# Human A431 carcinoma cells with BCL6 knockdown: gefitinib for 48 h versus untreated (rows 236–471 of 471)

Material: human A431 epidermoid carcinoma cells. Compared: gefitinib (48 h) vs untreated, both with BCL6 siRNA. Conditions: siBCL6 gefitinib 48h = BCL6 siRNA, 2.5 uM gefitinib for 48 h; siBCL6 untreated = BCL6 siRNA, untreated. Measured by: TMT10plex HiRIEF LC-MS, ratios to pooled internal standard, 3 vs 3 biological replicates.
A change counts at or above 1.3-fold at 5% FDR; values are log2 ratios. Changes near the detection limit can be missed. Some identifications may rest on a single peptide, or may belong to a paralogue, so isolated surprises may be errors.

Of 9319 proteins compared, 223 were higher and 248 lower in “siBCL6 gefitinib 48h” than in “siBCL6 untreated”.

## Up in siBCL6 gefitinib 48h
* FAM171B, Protein FAM171B — +0.5, 3/3 agree
* ZFYVE1, Zinc finger FYVE domain-containing protein 1 — +0.5, 3/3 agree
* GGPS1, Geranylgeranyl pyrophosphate synthase — +0.5, 3/3 agree
* KRT7, Keratin, type II cytoskeletal 7 — +0.5, 3/3 agree
* LCN2, Neutrophil gelatinase-associated lipocalin — +0.5, 3/3 agree
* MVD, Diphosphomevalonate decarboxylase — +0.5, 3/3 agree
* PHF20L1, PHD finger protein 20 like 1 — +0.5, 3/3 agree
* FGD3, FYVE, RhoGEF and PH domain-containing protein 3 — +0.5, 3/3 agree
* JPH2, Junctophilin-2 — +0.5, 3/3 agree
* SCEL, Sciellin — +0.5, 3/3 agree
* CLDN3, Claudin-3 — +0.5, 3/3 agree
* GDPD1, Lysophospholipase D GDPD1 — +0.5, 3/3 agree
* AHNAK2, Protein AHNAK2 — +0.5, 3/3 agree
* ANK3, Ankyrin-3 — +0.5, 3/3 agree
* LCA5, Lebercilin — +0.5, 3/3 agree
* XAF1, XIAP-associated factor 1 — +0.5, 3/3 agree
* CTSA, Lysosomal protective protein — +0.5, 3/3 agree
* RIN2, Ras and Rab interactor 2 — +0.5, 3/3 agree
* LMNA, lamin A/C — +0.5, 3/3 agree
* TMEM35B, Transmembrane protein 35B — +0.5, 3/3 agree
* RHOBTB3, Rho-related BTB domain-containing protein 3 — +0.5, 3/3 agree
* FDPS, Farnesyl pyrophosphate synthase — +0.5, 3/3 agree
* STON1, Stonin-1 — +0.5, 3/3 agree
* GPT2, Alanine aminotransferase 2 — +0.5, 3/3 agree
* RAB4B, Ras-related protein Rab-4B — +0.5, 3/3 agree
* SMPDL3B, Acid sphingomyelinase-like phosphodiesterase 3b — +0.4, 3/3 agree
* ASPH, aspartate beta-hydroxylase — +0.4, 3/3 agree
* LZTS3, Leucine zipper putative tumor suppressor 3 — +0.4, 3/3 agree
* CRELD1, Protein disulfide isomerase CRELD1 — +0.4, 3/3 agree
* HECTD4, HECT domain E3 ubiquitin protein ligase 4 — +0.4, 3/3 agree
* TMEM159, transmembrane protein 159 — +0.4, 3/3 agree
* PCYOX1L, Prenylcysteine oxidase 1-like — +0.4, 3/3 agree
* ASAP3, Arf-GAP with SH3 domain, ANK repeat and PH domain-containing protein 3 — +0.4, 3/3 agree
* WIPI1, WD repeat domain phosphoinositide-interacting protein 1 — +0.4, 3/3 agree
* CAMK2G, Calcium/calmodulin-dependent protein kinase type II subunit gamma — +0.4, 3/3 agree
* NOTCH3, Neurogenic locus notch homolog protein 3 — +0.4, 3/3 agree
* DNAJB2, DnaJ homolog subfamily B member 2 — +0.4, 3/3 agree
* SMIM13, Small integral membrane protein 13 — +0.4, 3/3 agree
* MUC1, mucin 1, cell surface associated — +0.4, 3/3 agree
* GRTP1, Growth hormone-regulated TBC protein 1 — +0.4, 3/3 agree
* MTURN, maturin, neural progenitor differentiation regulator homolog — +0.4, 3/3 agree
* PPARGC1A, Peroxisome proliferator-activated receptor gamma coactivator 1-alpha — +0.4, 3/3 agree
* KSR1, kinase suppressor of ras 1 — +0.4, 3/3 agree
* SDCBP2, Syntenin-2 — +0.4, 3/3 agree
* HBP1, HMG box-containing protein 1 — +0.4, 3/3 agree
* MAP2, Microtubule-associated protein 2 — +0.4, 3/3 agree
* WFS1, Wolframin — +0.4, 3/3 agree
* EBP, 3-beta-hydroxysteroid-Delta(8),Delta(7)-isomerase — +0.4, 3/3 agree
* FGFBP1, Fibroblast growth factor-binding protein 1 — +0.4, 3/3 agree
* VILL, Villin-like protein — +0.4, 3/3 agree
* GTDC1, glycosyltransferase like domain containing 1 — +0.4, 3/3 agree
* SLC44A2, Choline transporter-like protein 2 — +0.4, 3/3 agree
* PEG10, paternally expressed 10 — +0.4, 3/3 agree
* SCARB2, scavenger receptor class B member 2 — +0.4, 3/3 agree
* CCDC28A, coiled-coil domain containing 28A — +0.4, 3/3 agree
* ACSL1, acyl-CoA synthetase long chain family member 1 — +0.4, 3/3 agree
* MYO6, myosin VI — +0.4, 3/3 agree
* BICDL2, BICD family-like cargo adapter 2 — +0.4, 3/3 agree
* SUSD2, Sushi domain-containing protein 2 — +0.4, 3/3 agree
* BCL7C, B-cell CLL/lymphoma 7 protein family member C — +0.4, 3/3 agree
* HINT2, Adenosine 5'-monophosphoramidase HINT2 — +0.4, 3/3 agree
* KRT5, Keratin, type II cytoskeletal 5 — +0.4, 3/3 agree
* LGALS9, galectin 9 — +0.4, 3/3 agree
* RFX5, regulatory factor X5 — +0.4, 3/3 agree
* ING4, Inhibitor of growth protein 4 — +0.4, 3/3 agree
* CDS2, Phosphatidate cytidylyltransferase 2 — +0.4, 3/3 agree
* PLD3, 5'-3' exonuclease PLD3 — +0.4, 3/3 agree
* NAT1, Arylamine N-acetyltransferase 1 — +0.4, 3/3 agree
* MELTF, Melanotransferrin — +0.4, 3/3 agree
* BCAM, Basal cell adhesion molecule — +0.4, 3/3 agree
* IFI16, Gamma-interferon-inducible protein 16 — +0.4, 3/3 agree
* TIMP2, Metalloproteinase inhibitor 2 — +0.4, 3/3 agree
* MTUS1, Microtubule-associated tumor suppressor 1 — +0.4, 3/3 agree
* CEP68, Centrosomal protein of 68 kDa — +0.4, 3/3 agree
* DDAH2, Putative hydrolase DDAH2 — +0.4, 3/3 agree
* PPP1R3D, Protein phosphatase 1 regulatory subunit 3D — +0.4, 3/3 agree
* ULK1, Serine/threonine-protein kinase ULK1 — +0.4, 3/3 agree
* TAPBPL, Tapasin-related protein — +0.4, 3/3 agree
* PCMTD1, Protein-L-isoaspartate O-methyltransferase domain-containing protein 1 — +0.4, 3/3 agree
* LAMP2, Lysosome-associated membrane glycoprotein 2 — +0.4, 3/3 agree
* MYH14, Myosin-14 — +0.4, 3/3 agree
* PRIMPOL, primase and DNA directed polymerase — +0.4, 3/3 agree
* PLCG2, phospholipase C gamma 2 — +0.4, 3/3 agree
* KHNYN, Protein KHNYN — +0.4, 3/3 agree
* NEU1, Sialidase-1 — +0.4, 3/3 agree
* TEP1, Telomerase protein component 1 — +0.4, 3/3 agree
* GOLGA4, golgin A4 — +0.4, 3/3 agree
* SLC25A46, Mitochondrial outer membrane protein SLC25A46 — +0.4, 3/3 agree
* RNF213, ring finger protein 213 — +0.4, 3/3 agree
* ABCD1, ATP-binding cassette sub-family D member 1 — +0.4, 3/3 agree
* MOSPD1, Motile sperm domain-containing protein 1 — +0.4, 3/3 agree
* HMGCL, Hydroxymethylglutaryl-CoA lyase, mitochondrial — +0.4, 3/3 agree
* TSPAN9, Tetraspanin-9 — +0.4, 3/3 agree
* RCN3, Reticulocalbin-3 — +0.4, 3/3 agree
* FAAH2, Fatty-acid amide hydrolase 2 — +0.4, 3/3 agree
* GALNS, N-acetylgalactosamine-6-sulfatase — +0.4, 3/3 agree
* PHF6, PHD finger protein 6 — +0.4, 3/3 agree
* TDRKH, tudor and KH domain containing — +0.4, 3/3 agree
* RNASET2, ribonuclease T2 — +0.4, 3/3 agree
* PTPRH, Receptor-type tyrosine-protein phosphatase H — +0.4, 3/3 agree
* HECA, Headcase protein homolog — +0.4, 3/3 agree
* PHF21A, PHD finger protein 21A — +0.4, 3/3 agree
* CUL9, Cullin-9 — +0.4, 3/3 agree
* RIT1, GTP-binding protein Rit1 — +0.4, 3/3 agree
* FRAS1, Extracellular matrix organizing protein FRAS1 — +0.4, 3/3 agree
* TSPAN2, tetraspanin 2 — +0.4, 3/3 agree

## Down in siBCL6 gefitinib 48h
* TCF3, Transcription factor E2-alpha — -0.5, 3/3 agree
* UBE2T, ubiquitin conjugating enzyme E2 T — -0.5, 3/3 agree
* SBNO1, Protein strawberry notch homolog 1 — -0.5, 3/3 agree
* YAF2, YY1-associated factor 2 — -0.5, 3/3 agree
* TRAF1, TNF receptor-associated factor 1 — -0.5, 3/3 agree
* DCAF15, DDB1- and CUL4-associated factor 15 — -0.5, 3/3 agree
* ANLN, Anillin — -0.5, 3/3 agree
* RRN3, RNA polymerase I-specific transcription initiation factor RRN3 — -0.5, 3/3 agree
* CEP55, Centrosomal protein of 55 kDa — -0.5, 3/3 agree
* FEM1C, Protein fem-1 homolog C — -0.5, 3/3 agree
* LRR1, Leucine-rich repeat protein 1 — -0.5, 3/3 agree
* DCLRE1B, DNA cross-link repair 1B — -0.5, 3/3 agree
* CDK5RAP1, Mitochondrial tRNA methylthiotransferase CDK5RAP1 — -0.5, 3/3 agree
* FAM111B, Serine protease FAM111B — -0.5, 3/3 agree
* SLC20A1, Sodium-dependent phosphate transporter 1 — -0.5, 3/3 agree
* SIX1, SIX homeobox 1 — -0.5, 3/3 agree
* KPNA2, Importin subunit alpha-1 — -0.5, 3/3 agree
* CCDC18, coiled-coil domain containing 18 — -0.5, 3/3 agree
* DONSON, downstream neighbor of SON — -0.5, 3/3 agree
* ZNF330, Zinc finger protein 330 — -0.5, 3/3 agree
* DAP, death associated protein — -0.5, 3/3 agree
* EDRF1, Erythroid differentiation-related factor 1 — -0.5, 3/3 agree
* KIF15, Kinesin-like protein KIF15 — -0.5, 3/3 agree
* TXNL4B, Thioredoxin-like protein 4B — -0.5, 3/3 agree
* CAPRIN1, Caprin-1 — -0.5, 3/3 agree
* NSD2, Histone-lysine N-methyltransferase NSD2 — -0.5, 3/3 agree
* BRIP1, Fanconi anemia group J protein — -0.5, 3/3 agree
* DDX21, Nucleolar RNA helicase 2 — -0.5, 3/3 agree
* VDR, vitamin D receptor — -0.5, 3/3 agree
* C14orf119, Uncharacterized protein C14orf119 — -0.5, 3/3 agree
* UBE3D, E3 ubiquitin-protein ligase E3D — -0.5, 3/3 agree
* THBD, Thrombomodulin — -0.5, 3/3 agree
* TFDP1, transcription factor Dp-1 — -0.5, 3/3 agree
* PAGE1, P antigen family member 1 — -0.5, 3/3 agree
* ZNHIT3, Zinc finger HIT domain-containing protein 3 — -0.5, 3/3 agree
* TNRC6A, Trinucleotide repeat-containing gene 6A protein — -0.5, 3/3 agree
* NAA40, N-alpha-acetyltransferase 40 — -0.5, 3/3 agree
* MTRR, Methionine synthase reductase — -0.5, 3/3 agree
* SMURF2, E3 ubiquitin-protein ligase SMURF2 — -0.4, 3/3 agree
* F3, Tissue factor — -0.4, 3/3 agree
* GCNT2, N-acetyllactosaminide beta-1,6-N-acetylglucosaminyl-transferase — -0.4, 3/3 agree
* SKA2, Spindle and kinetochore-associated protein 2 — -0.4, 3/3 agree
* DHFR, Dihydrofolate reductase — -0.4, 3/3 agree
* MROH6, Maestro heat-like repeat-containing protein family member 6 — -0.4, 3/3 agree
* FAM241A, Uncharacterized protein FAM241A — -0.4, 3/3 agree
* TFAP4, Transcription factor AP-4 — -0.4, 3/3 agree
* NFIL3, Nuclear factor interleukin-3-regulated protein — -0.4, 3/3 agree
* CDC20, Cell division cycle protein 20 homolog — -0.4, 3/3 agree
* SSX2IP, Afadin- and alpha-actinin-binding protein — -0.4, 3/3 agree
* CCDC85B, Coiled-coil domain-containing protein 85B — -0.4, 3/3 agree
* DNMBP, dynamin binding protein — -0.4, 3/3 agree
* ATAD5, ATPase family AAA domain-containing protein 5 — -0.4, 3/3 agree
* GLRX2, Glutaredoxin-2, mitochondrial — -0.4, 3/3 agree
* SMAGP, small cell adhesion glycoprotein — -0.4, 3/3 agree
* IPO8, Importin-8 — -0.4, 3/3 agree
* ZNF503, Zinc finger protein 503 — -0.4, 3/3 agree
* CCDC15, Coiled-coil domain-containing protein 15 — -0.4, 3/3 agree
* TIFA, TRAF-interacting protein with FHA domain-containing protein A — -0.4, 3/3 agree
* SLBP, Histone RNA hairpin-binding protein — -0.4, 3/3 agree
* CHAF1A, Chromatin assembly factor 1 subunit A — -0.4, 3/3 agree
* SMIM26, Small integral membrane protein 26 — -0.4, 3/3 agree
* NEDD4L, E3 ubiquitin-protein ligase NEDD4-like — -0.4, 3/3 agree
* PPP2R1B, Serine/threonine-protein phosphatase 2A 65 kDa regulatory subunit A beta isoform — -0.4, 3/3 agree
* FANCL, Fanconi anemia complementation group L — -0.4, 3/3 agree
* TEX30, testis expressed 30 — -0.4, 3/3 agree
* GEN1, Flap endonuclease GEN homolog 1 — -0.4, 3/3 agree
* KIF20B, Kinesin-like protein KIF20B — -0.4, 3/3 agree
* NAF1, H/ACA ribonucleoprotein complex non-core subunit NAF1 — -0.4, 3/3 agree
* RBL1, Retinoblastoma-like protein 1 — -0.4, 3/3 agree
* CDCA7L, Cell division cycle-associated 7-like protein — -0.4, 3/3 agree
* PRIM1, DNA primase small subunit — -0.4, 3/3 agree
* SOX15, Transcription factor SOX-15 — -0.4, 3/3 agree
* EEF2KMT, Protein-lysine N-methyltransferase EEF2KMT — -0.4, 3/3 agree
* ZBTB18, Zinc finger and BTB domain-containing protein 18 — -0.4, 3/3 agree
* RAD51, DNA repair protein RAD51 homolog 1 — -0.4, 3/3 agree
* NCAPD3, Condensin-2 complex subunit D3 — -0.4, 3/3 agree
* MND1, Meiotic nuclear division protein 1 homolog — -0.4, 3/3 agree
* NUFIP2, FMR1-interacting protein NUFIP2 — -0.4, 3/3 agree
* BUB1, Mitotic checkpoint serine/threonine-protein kinase BUB1 — -0.4, 3/3 agree
* RAD51AP1, RAD51-associated protein 1 — -0.4, 3/3 agree
* STK17A, Serine/threonine-protein kinase 17A — -0.4, 3/3 agree
* PLK1, Serine/threonine-protein kinase PLK1 — -0.4, 3/3 agree
* CENPE, Centromere-associated protein E — -0.4, 3/3 agree
* ATAD2, ATPase family AAA domain-containing protein 2 — -0.4, 3/3 agree
* PDK1, [Pyruvate dehydrogenase (acetyl-transferring)] kinase isozyme 1, mitochondrial — -0.4, 3/3 agree
* UHMK1, Serine/threonine-protein kinase Kist — -0.4, 3/3 agree
* TIMM8B, Mitochondrial import inner membrane translocase subunit Tim8 B — -0.4, 3/3 agree
* FANCE, Fanconi anemia group E protein — -0.4, 3/3 agree
* MIS18A, Protein Mis18-alpha — -0.4, 3/3 agree
* E2F8, Transcription factor E2F8 — -0.4, 3/3 agree
* TRPC1, Short transient receptor potential channel 1 — -0.4, 3/3 agree
* COA4, Cytochrome c oxidase assembly factor 4 homolog, mitochondrial — -0.4, 3/3 agree
* NKIRAS1, NF-kappa-B inhibitor-interacting Ras-like protein 1 — -0.4, 3/3 agree
* ENDOG, Endonuclease G, mitochondrial — -0.4, 3/3 agree
* MRFAP1, MORF4 family-associated protein 1 — -0.4, 3/3 agree
* ZNHIT6, Box C/D snoRNA protein 1 — -0.4, 3/3 agree
* RTF2, Replication termination factor 2 — -0.4, 3/3 agree
* MAST4, Microtubule-associated serine/threonine-protein kinase 4 — -0.4, 3/3 agree
* DEPDC7, DEP domain-containing protein 7 — -0.4, 3/3 agree
* RGPD8, RANBP2-like and GRIP domain-containing protein 8 — -0.4, 3/3 agree
* SAPCD2, Suppressor APC domain-containing protein 2 — -0.4, 3/3 agree
* CENPM, Centromere protein M — -0.4, 3/3 agree
* NEK4, Serine/threonine-protein kinase Nek4 — -0.4, 3/3 agree
* FANCI, Fanconi anemia group I protein — -0.4, 3/3 agree
* UBR3, ubiquitin protein ligase E3 component n-recognin 3 (putative) — -0.4, 3/3 agree
* RAD18, E3 ubiquitin-protein ligase RAD18 — -0.4, 3/3 agree
* RNF10, E3 ubiquitin-protein ligase RNF10 — -0.4, 3/3 agree
* SNAPC3, snRNA-activating protein complex subunit 3 — -0.4, 3/3 agree
* FANCD2, Fanconi anemia complementation group D2 — -0.4, 3/3 agree
* LTV1, Protein LTV1 homolog — -0.4, 3/3 agree
* NT5E, 5'-nucleotidase — -0.4, 3/3 agree
* FANCG, Fanconi anemia group G protein — -0.4, 3/3 agree
* IFRD1, Interferon-related developmental regulator 1 — -0.4, 3/3 agree
* ELK3, ELK3, ETS transcription factor — -0.4, 3/3 agree
* SLC6A6, Sodium- and chloride-dependent taurine transporter — -0.4, 3/3 agree
* RB1, Retinoblastoma-associated protein — -0.4, 3/3 agree
* YBX1, Y-box-binding protein 1 — -0.4, 3/3 agree
* MLH1, DNA mismatch repair protein Mlh1 — -0.4, 3/3 agree
* CD274, Programmed cell death 1 ligand 1 — -0.4, 3/3 agree
* ADIPOR1, adiponectin receptor 1 — -0.4, 3/3 agree
* PSMC3IP, Homologous-pairing protein 2 homolog — -0.4, 3/3 agree
* RTEL1, Regulator of telomere elongation helicase 1 — -0.4, 3/3 agree
* CRAMP1, Protein cramped-like — -0.4, 3/3 agree
* C1orf174, UPF0688 protein C1orf174 — -0.4, 3/3 agree
* HASPIN, Serine/threonine-protein kinase haspin — -0.4, 3/3 agree
* CKAP2L, Cytoskeleton-associated protein 2-like — -0.4, 3/3 agree
* TXLNG, Gamma-taxilin — -0.4, 3/3 agree
* THAP4, Peroxynitrite isomerase THAP4 — -0.4, 3/3 agree
* INO80C, INO80 complex subunit C — -0.4, 3/3 agree
* NET1, Neuroepithelial cell-transforming gene 1 protein — -0.4, 3/3 agree